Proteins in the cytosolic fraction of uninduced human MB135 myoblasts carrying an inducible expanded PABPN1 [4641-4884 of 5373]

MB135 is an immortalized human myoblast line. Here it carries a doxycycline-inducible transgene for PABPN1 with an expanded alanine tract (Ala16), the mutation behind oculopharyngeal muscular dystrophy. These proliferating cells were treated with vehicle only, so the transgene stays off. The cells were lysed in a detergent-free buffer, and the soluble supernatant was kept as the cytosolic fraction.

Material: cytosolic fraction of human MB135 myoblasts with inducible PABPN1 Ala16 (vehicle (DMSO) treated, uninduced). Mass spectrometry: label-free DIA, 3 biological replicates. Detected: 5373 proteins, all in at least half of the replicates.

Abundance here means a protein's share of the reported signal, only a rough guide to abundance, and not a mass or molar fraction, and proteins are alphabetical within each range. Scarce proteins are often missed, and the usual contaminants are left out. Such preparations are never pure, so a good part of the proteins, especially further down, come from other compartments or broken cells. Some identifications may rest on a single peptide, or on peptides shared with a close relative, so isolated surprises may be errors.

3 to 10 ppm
Symbol	Name	Annotated in
ABCC3	ATP-binding cassette sub-family C member 3	basolateral cell membrane and basal cell membrane
ADAMTS9	A disintegrin and metalloproteinase with thrombospondin motifs 9	secreted and extracellular space
ADNP	Activity-dependent neuroprotector homeobox protein	nucleus and chromosome
AHCYL2	Adenosylhomocysteinase 3	cytoplasm and microsome
AHR	Aryl hydrocarbon receptor	cytoplasm and nucleus
AKAP11	A-kinase anchor protein 11	cytoplasm and cytoskeleton
ALG8	Dolichyl pyrophosphate Glc1Man9GlcNAc2 alpha-1,3-glucosyltransferase	endoplasmic reticulum
ANAPC1	Anaphase-promoting complex subunit 1	
ANGPTL2	Angiopoietin-related protein 2	secreted
ANKH	Mineralization regulator ANKH	cell membrane
AP4B1	AP-4 complex subunit beta-1	Golgi
AP4S1	AP-4 complex subunit sigma-1	Golgi
APLP2	Amyloid beta precursor like protein 2	cell membrane and nucleus
APTX	Aprataxin	nucleus and nucleoplasm
AS3MT	Arsenite methyltransferase	cytoplasm and cytosol
ASAP3	Arf-GAP with SH3 domain, ANK repeat and PH domain-containing protein 3	cytoplasm
ATG101	Autophagy-related protein 101	cytoplasm and preautophagosomal structure
ATP1A2	Sodium/potassium-transporting ATPase subunit alpha-2	membrane and cell membrane
ATP5MJ	ATP synthase F(0) complex subunit j, mitochondrial	mitochondrion
ATRX	Transcriptional regulator ATRX	nucleus and chromosome
BAIAP2	BAR/IMD domain-containing adapter protein 2	cytoplasm and membrane
BBX	HMG box transcription factor BBX	nucleus
BRAP	BRCA1-associated protein	cytoplasm
BRD3	Bromodomain-containing protein 3	nucleus and chromosome
C1orf52	UPF0690 protein C1orf52	
CACUL1	CDK2-associated and cullin domain-containing protein 1	
CCNDBP1	Cyclin-D1-binding protein 1	cytoplasm and nucleus
CCNT1	Cyclin-T1	nucleus
CDK12	Cyclin-dependent kinase 12	nucleus
CDKN1B	Cyclin-dependent kinase inhibitor 1B	nucleus and cytoplasm
CES2	Cocaine esterase	endoplasmic reticulum
CETN3	Centrin-3	cytoplasm and cytoskeleton
CLDND1	Claudin domain-containing protein 1	cell junction and tight junction
COMMD2	COMM domain-containing protein 2	cytoplasm
CSNK1G3	Casein kinase I isoform gamma-3	cytoplasm
CSTF2T	Cleavage stimulation factor subunit 2 tau variant	nucleus
CTDSPL	CTD small phosphatase-like protein	nucleus
CUX1	Homeobox protein cut-like 1	nucleus
CYFIP2	Cytoplasmic FMR1-interacting protein 2	cytoplasm and nucleus
DAGLB	Diacylglycerol lipase-beta	cell membrane
DAXX	Death domain-associated protein 6	cytoplasm and nucleus
DCAF5	DDB1- and CUL4-associated factor 5	
DCUN1D5	DCN1-like protein 5	nucleus and cytoplasm
DDX27	Probable ATP-dependent RNA helicase DDX27	nucleus and nucleolus
DDX56	Probable ATP-dependent RNA helicase DDX56	nucleus and nucleolus
DDX60L	Probable ATP-dependent RNA helicase DDX60-like	
DENND2B	DENN domain-containing protein 2B	cytoplasm and cell cortex
DHPS	Deoxyhypusine synthase	
DHX8	ATP-dependent RNA helicase DHX8	nucleus
DICER1	Endoribonuclease Dicer	cytoplasm and perinuclear region
DIPK2A	Divergent protein kinase domain 2A	cytoplasmic vesicle and copi-coated vesicle
DIXDC1	Dixin	cell junction and focal adhesion
DNAJB5	DnaJ homolog subfamily B member 5	
DSCC1	Sister chromatid cohesion protein DCC1	nucleus
DUS2	tRNA-dihydrouridine(20) synthase [NAD(P)+]-like	cytoplasm and endoplasmic reticulum
ECSIT	Evolutionarily conserved signaling intermediate in Toll pathway, mitochondrial	cytoplasm and nucleus
ELAVL2	ELAV-like protein 2	
EPHB3	Ephrin type-B receptor 3	cell membrane and cell projection
EPS8L2	Epidermal growth factor receptor kinase substrate 8-like protein 2	cytoplasm and cell projection
ERCC6L	DNA excision repair protein ERCC-6-like	chromosome and centromere
ERLEC1	Endoplasmic reticulum lectin 1	endoplasmic reticulum
ESF1	ESF1 homolog	nucleus and nucleolus
EVI2B	Protein EVI2B	membrane
FAM83D	Protein FAM83D	cytoplasm and cytoskeleton
FBXL20	F-box/LRR-repeat protein 20	cytoplasm
FBXO22	F-box only protein 22	cytoplasm and nucleus
FBXO38	F-box only protein 38	cytoplasm and cytosol
FEZ2	Fasciculation and elongation protein zeta-2	
FNBP4	Formin-binding protein 4	
FOXK2	Forkhead box protein K2	nucleus and cytoplasm
GCC2	GRIP and coiled-coil domain-containing protein 2	cytoplasm and Golgi
GDAP2	Ganglioside-induced differentiation-associated protein 2	
GEMIN8	Gem-associated protein 8	nucleus and gem
GGA3	ADP-ribosylation factor-binding protein GGA3	Golgi and endosome membrane
GGT7	Glutathione hydrolase 7	membrane
GLE1	mRNA export factor GLE1	nucleus and cytoplasm
GLIPR1	Glioma pathogenesis-related protein 1	membrane
GNB1L	Guanine nucleotide-binding protein subunit beta-like protein 1	cytoplasm and nucleus
GPAT4	Glycerol-3-phosphate acyltransferase 4	endoplasmic reticulum
HABP4	Intracellular hyaluronan-binding protein 4	nucleus and cytoplasm
HAUS1	HAUS augmin-like complex subunit 1	cytoplasm and cytoskeleton
HEATR5A	HEAT repeat-containing protein 5A	
HELLS	Lymphoid-specific helicase	nucleus
HSD17B7	3-keto-steroid reductase/17-beta-hydroxysteroid dehydrogenase 7	endoplasmic reticulum
HYPK	Huntingtin-interacting protein K	nucleus and cytoplasm
ILKAP	Integrin-linked kinase-associated serine/threonine phosphatase 2C	cytoplasm
INPP1	Inositol polyphosphate 1-phosphatase	
INPP5F	Phosphatidylinositide phosphatase SAC2	membrane and clathrin-coated pit
INTS3	Integrator complex subunit 3	nucleus and cytoplasm
ITPR2	Inositol 1,4,5-trisphosphate-gated calcium channel ITPR2	endoplasmic reticulum and cytoplasmic vesicle
JMJD7	Bifunctional peptidase and (3S)-lysyl hydroxylase JMJD7	nucleus and cytoplasm
KATNB1	Katanin p80 WD40 repeat-containing subunit B1	cytoplasm and cytoskeleton
KDM5C	Lysine-specific demethylase 5C	nucleus
KIAA1191	Putative monooxygenase p33MONOX	cytoplasm
KIDINS220	Kinase D-interacting substrate of 220 kDa	membrane and late endosome
KLHL42	Kelch-like protein 42	cytoplasm and cytoskeleton
KMT2B	Histone-lysine N-methyltransferase 2B	nucleus
LDAH	Lipid droplet-associated hydrolase	lipid droplet and endoplasmic reticulum
LENG8	Leukocyte receptor cluster member 8	
LRWD1	Leucine-rich repeat and WD repeat-containing protein 1	nucleus and chromosome
LYSMD1	LysM and putative peptidoglycan-binding domain-containing protein 1	
LYSMD3	LysM and putative peptidoglycan-binding domain-containing protein 3	cell membrane and Golgi
MAEA	E3 ubiquitin-protein transferase MAEA	cytoplasm and nucleus
MAP3K7	Mitogen-activated protein kinase kinase kinase 7	cytoplasm and cell membrane
MAPK4	Mitogen-activated protein kinase 4	cytoplasm and nucleus
MDC1	Mediator of DNA damage checkpoint protein 1	nucleus and chromosome
MDFIC	MyoD family inhibitor domain-containing protein	nucleus and nucleolus
MDN1	Midasin	nucleus and nucleolus
MECP2	Methyl-CpG-binding protein 2	nucleus
MED25	Mediator of RNA polymerase II transcription subunit 25	nucleus
MFSD5	Molybdate-anion transporter	cell membrane
MLPH	Melanophilin	cytoplasm
MRGBP	MRG/MORF4L-binding protein	nucleus
MRM1	rRNA methyltransferase 1, mitochondrial	mitochondrion
MRPL32	Large ribosomal subunit protein bL32m	mitochondrion
MRPL33	Large ribosomal subunit protein bL33m	mitochondrion
MRPS10	Small ribosomal subunit protein uS10m	mitochondrion
MTM1	Myotubularin	cytoplasm and cell membrane
MVD	Diphosphomevalonate decarboxylase	cytoplasm
NFYC	Nuclear transcription factor Y subunit gamma	nucleus
NIN	Ninein	cytoplasm and cytoskeleton
NOP56	Nucleolar protein 56	nucleus and nucleolus
NSMCE3	Non-structural maintenance of chromosomes element 3 homolog	cytoplasm and nucleus
NUP160	Nuclear pore complex protein Nup160	nucleus and nuclear pore complex
ORC5	Origin recognition complex subunit 5	nucleus and chromosome
OTULIN	Ubiquitin thioesterase otulin	cytoplasm
OXSM	3-oxoacyl-[acyl-carrier-protein] synthase, mitochondrial	mitochondrion
PARP10	Protein mono-ADP-ribosyltransferase PARP10	nucleus and nucleolus
PCDH9	Protocadherin-9	cell membrane
PCMTD1	Protein-L-isoaspartate O-methyltransferase domain-containing protein 1	cytoplasm and membrane
PDZD8	PDZ domain-containing protein 8	endoplasmic reticulum
PES1	Pescadillo homolog	nucleus and nucleolus
PEX13	Peroxisomal membrane protein PEX13	peroxisome
PIAS1	E3 SUMO-protein ligase PIAS1	nucleus and pml body
PIGO	GPI ethanolamine phosphate transferase 3, catalytic subunit	endoplasmic reticulum
PIKFYVE	1-phosphatidylinositol 3-phosphate 5-kinase	endosome membrane and early endosome membrane
PMM1	Phosphomannomutase 1	cytoplasm
POLG	DNA polymerase subunit gamma-1	mitochondrion
POLR2M	DNA-directed RNA polymerase II subunit GRINL1A	nucleus
POU2F1	POU domain, class 2, transcription factor 1	nucleus
PPIL6	Probable inactive peptidyl-prolyl cis-trans isomerase-like 6	
PPP3CC	Serine/threonine-protein phosphatase 2B catalytic subunit gamma isoform	mitochondrion
PRAMEF17	PRAME family member 17	
PUS7L	Pseudouridylate synthase PUS7L	
R3HCC1	R3H and coiled-coil domain-containing protein 1	
RALGPS2	Ras-specific guanine nucleotide-releasing factor RalGPS2	cytoplasm and cell membrane
RBCK1	RanBP-type and C3HC4-type zinc finger-containing protein 1	
RBM22	Pre-mRNA-splicing factor RBM22	nucleus and cytoplasm
RCE1	CAAX prenyl protease 2	endoplasmic reticulum
RGS3	Regulator of G-protein signaling 3	cytoplasm and nucleus
RHOBTB3	Rho-related BTB domain-containing protein 3	Golgi
RIMOC1	RAB7A-interacting MON1-CCZ1 complex subunit 1	cytoplasm and cytosol
RIOK1	Serine/threonine-protein kinase RIO1	cytoplasm and cytosol
RIOX1	Ribosomal oxygenase 1	nucleus and nucleolus
RPP30	Ribonuclease P protein subunit p30	nucleus and nucleolus
RPRD2	Regulation of nuclear pre-mRNA domain-containing protein 2	
RRAGC/RRAGD	Ras-related GTP-binding protein C	cytoplasm and nucleus
RSBN1	Lysine-specific demethylase 9	nucleus
RUNX1	Runt-related transcription factor 1	nucleus
SASH1	SAM and SH3 domain-containing protein 1	cytoplasm
SCAMP2	Secretory carrier-associated membrane protein 2	Golgi and recycling endosome membrane
SEC11C	Signal peptidase complex catalytic subunit SEC11C	endoplasmic reticulum
SELENOO	Protein adenylyltransferase SelO, mitochondrial	mitochondrion
SF3B5	Splicing factor 3B subunit 5	nucleus
SHARPIN	Sharpin	cytoplasm and cytosol
SHCBP1	SHC SH2 domain-binding protein 1	midbody and cytoplasm
SIL1	Nucleotide exchange factor SIL1	endoplasmic reticulum
SIPA1L3	Signal-induced proliferation-associated 1-like protein 3	apical cell membrane
SIRT1	NAD-dependent protein deacetylase sirtuin-1	nucleus and pml body
SLC12A7	Solute carrier family 12 member 7	cell membrane
SLC25A25	Mitochondrial adenyl nucleotide antiporter SLC25A25	mitochondrion
SLC66A2	Solute carrier family 66 member 2	membrane
SLFN13/SLFN11	Schlafen family member 13	cytoplasm
SLMAP	Sarcolemmal membrane-associated protein	cell membrane and sarcolemma
SLX9	Ribosome biogenesis protein SLX9 homolog	nucleus and nucleolus
SMARCE1	SWI/SNF-related matrix-associated actin-dependent regulator of chromatin subfamily E member 1	nucleus
SMG1	Serine/threonine-protein kinase SMG1	nucleus and cytoplasm
SMPD2	Sphingomyelin phosphodiesterase 2	cell membrane
SMPDL3A	Cyclic GMP-AMP phosphodiesterase SMPDL3A	secreted
SNX16	Sorting nexin-16	early endosome membrane and late endosome membrane
SNX21	Sorting nexin-21	cytoplasmic vesicle membrane and early endosome membrane
SOWAHC	Ankyrin repeat domain-containing protein SOWAHC	
SPAG5	Sperm-associated antigen 5	cytoplasm and cytoskeleton
SPG7	Mitochondrial inner membrane m-AAA protease component paraplegin	mitochondrion
SPRY4	Protein sprouty homolog 4	cytoplasm and cell projection
SRD5A3	Polyprenal reductase	endoplasmic reticulum
SRPX	Sushi repeat-containing protein SRPX	cell surface
STAG1	Cohesin subunit SA-1	nucleus and chromosome
SUGP1	SURP and G-patch domain-containing protein 1	nucleus
SUN1	SUN domain-containing protein 1	nucleus
SYNE2	Nesprin-2	nucleus and sarcoplasmic reticulum membrane
SYVN1	E3 ubiquitin-protein ligase synoviolin	endoplasmic reticulum
TAPT1	Transmembrane anterior posterior transformation protein 1 homolog	cytoplasm and cytoskeleton
TBCK	TBC domain-containing protein kinase-like protein	cytoplasm and cytoskeleton
TBL3	Transducin beta-like protein 3	nucleus and nucleolus
TECPR1	Tectonin beta-propeller repeat-containing protein 1	cytoplasmic vesicle and autophagosome membrane
TFB2M	Dimethyladenosine transferase 2, mitochondrial	mitochondrion
TFCP2	Alpha-globin transcription factor CP2	nucleus
TFIP11	Tuftelin-interacting protein 11	cytoplasm and nucleus
TJP2	Tight junction protein 2	cell junction and adherens junction
TMEM100	Transmembrane protein 100	cell membrane and membrane
TMEM63B	Mechanosensitive cation channel TMEM63B	cell membrane and endoplasmic reticulum
TNNT2	Troponin T, cardiac muscle	
TRIM38	E3 ubiquitin-protein ligase TRIM38	cytoplasm
TRIM5	Tripartite motif-containing protein 5	cytoplasm and nucleus
TSC1	Hamartin	lysosome and cytoplasm
TSC22D3	TSC22 domain family protein 3	cytoplasm and nucleus
TTI1	TELO2-interacting protein 1 homolog	cytoplasm
TTK	Dual specificity protein kinase TTK	
TTPAL	Alpha-tocopherol transfer protein-like	
TWSG1	Twisted gastrulation protein homolog 1	secreted
UBL3	Ubiquitin-like protein 3	cell membrane
UBXN8	UBX domain-containing protein 8	endoplasmic reticulum
UCKL1	Uridine-cytidine kinase-like 1	cytoplasm and nucleus
UNC13B	Protein unc-13 homolog B	cytoplasm and membrane
UQCC5	Ubiquinol-cytochrome c reductase complex assembly factor 5	mitochondrion
UQCR11	Cytochrome b-c1 complex subunit 10	mitochondrion
USP34	Ubiquitin carboxyl-terminal hydrolase 34	
UTP25	U3 small nucleolar RNA-associated protein 25 homolog	nucleus and nucleolus
UXS1	UDP-glucuronic acid decarboxylase 1	Golgi
VAMP4	Vesicle-associated membrane protein 4	Golgi
VAMP8	Vesicle-associated membrane protein 8	lysosome and early endosome membrane
VCAM1	Vascular cell adhesion protein 1	cell membrane and secreted
VEZT	Vezatin	cell membrane and cell projection
VPS8	Vacuolar protein sorting-associated protein 8 homolog	early endosome
WBP4	WW domain-binding protein 4	nucleus
WDR18	WD repeat-containing protein 18	nucleus and nucleolus
WDR47	WD repeat-containing protein 47	cytoplasm and cytoskeleton
WDR59	GATOR2 complex protein WDR59	lysosome
WDR6	tRNA (34-2'-O)-methyltransferase regulator WDR6	cytoplasm
WIPF2	WAS/WASL-interacting protein family member 2	cytoplasm and cytoskeleton
WRAP73	WD repeat-containing protein WRAP73	cytoplasm and cytoskeleton
XRCC4	DNA repair protein XRCC4	nucleus and chromosome
YTHDC2	3'-5' RNA helicase YTHDC2	cytoplasm and perinuclear region
ZBTB8OS	Protein archease	
ZCCHC8	Zinc finger CCHC domain-containing protein 8	nucleus and nucleoplasm
ZEB2	Zinc finger E-box-binding homeobox 2	nucleus and chromosome
ZER1	Protein zer-1 homolog	
ZGPAT	Zinc finger CCCH-type with G patch domain-containing protein	nucleus
ZMYM2	Zinc finger MYM-type protein 2	nucleus
ZNF592	Zinc finger protein 592	nucleus
ZNF593	Zinc finger protein 593	nucleus and nucleolus
ZNF787	Zinc finger protein 787	nucleus
ZZEF1	Zinc finger ZZ-type and EF-hand domain-containing protein 1	